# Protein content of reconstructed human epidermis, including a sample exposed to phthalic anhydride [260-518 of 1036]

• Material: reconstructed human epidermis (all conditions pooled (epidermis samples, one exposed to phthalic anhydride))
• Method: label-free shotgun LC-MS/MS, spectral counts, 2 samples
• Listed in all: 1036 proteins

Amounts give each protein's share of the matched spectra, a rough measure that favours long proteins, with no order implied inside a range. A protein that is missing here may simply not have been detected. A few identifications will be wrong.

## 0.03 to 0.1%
gene,accession
ACADVL,P49748
ACAT2,Q9BWD1
ACSL1,P33121
ALDH2,P05091
ALDH3A2,P51648
ALOX12B,O75342
ANXA4,P09525
ANXA7,P20073
APEH,P13798
ARHGDIA,P52565
ARPC1A,Q92747
ARPC1B,O15143
ARPC2,O15144
ATIC,P31939
ATP2A2,P16615
ATP5PO,P48047
ATP6V1A,P38606
ATP6V1B2,P21281
BCAP31,P51572
BSG,P35613
C1QBP,Q07021
CA2,P00918
CALML3,P27482
CALML5,Q9NZT1
CAND1,Q86VP6
CAPG,P40121
CAPN2,P17655
CAPNS1,P04632
CAPZA1,P52907
CAPZB,P47756
CARD18,P57730
CCT4,P50991
CCT5,P48643
CCT6A,P40227
CCT7,Q99832
CD44,P16070
CDA,P32320
CDC42,P60953
CDH1,P12830
CDSN,Q15517
CLIC3,O95833
CLTB,P09497
COPA,P53621
COPB2,P35606
COX4I1,P13073
CPNE3,O75131
CRYAB,P02511
CS,O75390
CST6,Q15828
CTNND1,O60716
CTSB,P07858
CTSH,P09668
CTSV,O60911
CYB5R1,Q9UHQ9
CYCS,P99999
DARS1,P14868
DBNL,Q9UJU6
DDOST,P39656
DDX39B,Q13838
DDX5,P17844
DHX9,Q08211
DLD,P09622
DYNLL1,P63167
EEF1B2,P24534
EEF1D,P29692
EHD1,Q9H4M9
EIF2S1,P05198
EIF2S3,P41091
EIF3B,P55884
EIF3CL,B5ME19
EIF4G1,Q04637
EIF6,P56537
ENDOD1,O94919
ERO1A,Q96HE7
ERP29,P30040
ERP44,Q9BS26
FAM83H,Q6ZRV2
GARS1,P41250
GDPD3,Q7L5L3
GGH,Q92820
GLO1,Q04760
GLRX,P35754
GLUD1,P00367
GNB2,P62879
GOT1,P17174
GSTO1,P78417
H1-4,P10412
H1-5,P16401
H3C1,P68431
HADHA,P40939
HADHB,P55084
HEXB,P07686
HINT1,P49773
HMOX1,P09601
HNRNPA3,P51991
HNRNPC,P07910
HNRNPD,Q14103
HNRNPH2,P55795
HNRNPL,P14866
HSPA4,P34932
HSPA9,P38646
IDH2,P48735
IL18,Q14116
ILF3,Q12906
ITGA6,P23229
ITGB1,P05556
KIF5B,P33176
KLK5,Q9Y337
KPNB1,Q14974
KRT13,P13646
LAD1,O00515
LAMP1,P11279
LTA4H,P09960
LY6G6C,O95867
LYPLA1,O75608
MACROH2A1,O75367
MAP4,P27816
MDH1,P40925
MIF,P14174
MVP,Q14764
MYL12A,P19105
MYL6,P60660
NACA,Q13765
NAMPT,P43490
NARS1,O43776
NCCRP1,Q6ZVX7
NCL,P19338
NONO,Q15233
NRDC,O43847
OTUB1,Q96FW1
PABPC1,P11940
PAICS,P22234
PDIA4,P13667
PDLIM1,O00151
PEPD,P12955
PFKP,Q01813
PHB1,P35232
PHB2,Q99623
PHGDH,O43175
PI3,P19957
PPP2CA,P67775
PPP2R2A,P63151
PRDX5,P30044
PRKCSH,P14314
PRXL2A,Q9BRX8
PSMA1,P25786
PSMA2,P25787
PSMA3,P25788
PSMA4,P25789
PSMA5,P28066
PSMB1,P20618
PSMB2,P49721
PSMB3,P49720
PSMB4,P28070
PSMB5,P28074
PSMB7,Q99436
PSMC2,P35998
PSMC4,P43686
PSMC5,P62195
PSMD11,O00231
PSMD2,Q13200
PSMD3,O43242
PTBP1,P26599
PYCARD,Q9ULZ3
QARS1,P47897
RAB10,P61026
RAB11B,Q15907
RAB14,P61106
RAB1B,Q9H0U4
RAN,P62826
RARS1,P54136
RHOA,P61586
RPL11,P62913
RPL12,P30050
RPL13A,P40429
RPL14,P50914
RPL15,P61313
RPL17,P18621
RPL18,Q07020
RPL18A,Q02543
RPL19,P84098
RPL21,P46778
RPL23,P62829
RPL23A,P62750
RPL26,P61254
RPL27,P61353
RPL27A,P46776
RPL28,P46779
RPL30,P62888
RPL32,P62910
RPL35A,P18077
RPL38,P63173
RPL9,P32969
RPN2,P04844
RPS10,P46783
RPS14,P62263
RPS15A,P62244
RPS17,P08708
RPS19,P39019
RPS20,P60866
RPS21,P63220
RPS23,P62266
RPS26,P62854
RPS27,P42677
RPS28,P62857
RPS5,P46782
RPS6,P62753
RPS7,P62081
RTN4,Q9NQC3
S100A6,P06703
SARS1,P49591
SCEL,O95171
SDR9C7,Q8NEX9
SERPINB7,O75635
SERPINH1,P50454
SET,Q01105
SH3BGRL3,Q9H299
SLC25A3,Q00325
SLC2A1,P11166
SLC3A2,P08195
SND1,Q7KZF4
SOD1,P00441
SPINK5,Q9NQ38
SPRR1A,P35321
SPRR2D,P22532
SQOR,Q9Y6N5
STIP1,P31948
STS,P08842
SYNCRIP,O60506
TALDO1,P37837
TARS1,P26639
TCP1,P17987
TECR,Q9NZ01
TMED10,P49755
TNKS1BP1,Q9C0C2
TPM3,P06753
TREX2,Q9BQ50
TUBB4B,P68371
TUBB6,Q9BUF5
TUFM,P49411
TXNDC17,Q9BRA2
UQCRC1,P31930
UQCRC2,P22695
VAPA,Q9P0L0
VAT1,Q99536
VIM,P08670
WARS1,P23381
XRCC5,P13010
XRCC6,P12956
YWHAB,P31946
YWHAG,P61981
ZNF185,O15231

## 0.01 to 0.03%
gene_name,protein_id
ACTR1A,P61163
CMPK1,P30085
COL17A1,Q9UMD9
HARS1,P12081
KRT19,P08727
NAGK,Q9UJ70
RPL36,Q9Y3U8